**SUMF2 – Inactive C-alpha-formylglycine-generating enzyme 2, Bos taurus**

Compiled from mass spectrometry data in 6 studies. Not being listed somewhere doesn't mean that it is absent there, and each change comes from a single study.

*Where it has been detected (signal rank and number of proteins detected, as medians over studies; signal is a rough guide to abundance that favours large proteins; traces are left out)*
- soft palate epithelial cells (Bos taurus with Foot-and-mouth disease virus); no. 910 of 2400 (1 study)
- myoblasts; no. 1300 of 4800 (1 study)
- testis; no. 1700 of 4400 (1 study)
- cumulus cells; no. 1400 of 2100 (1 study)
- kidney; no. 2600 of 5200 (1 study)
- granulosa cells; no. 2400 of 4100 (1 study)